**3-oxoacyl-[acyl-carrier-protein] reductase (PADG_00254), Paracoccidioides brasiliensis**

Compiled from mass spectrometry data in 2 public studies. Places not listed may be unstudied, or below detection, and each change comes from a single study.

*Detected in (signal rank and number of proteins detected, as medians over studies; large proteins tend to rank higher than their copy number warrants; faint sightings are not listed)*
cultured cells  rank 750 of 1800 (1 study)
yeast cells  rank 710 of 1200 (1 study)

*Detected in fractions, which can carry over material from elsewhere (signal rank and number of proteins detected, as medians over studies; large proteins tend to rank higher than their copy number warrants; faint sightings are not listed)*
cultured cells, extracellular vesicles  rank 26 of 660 (1 study)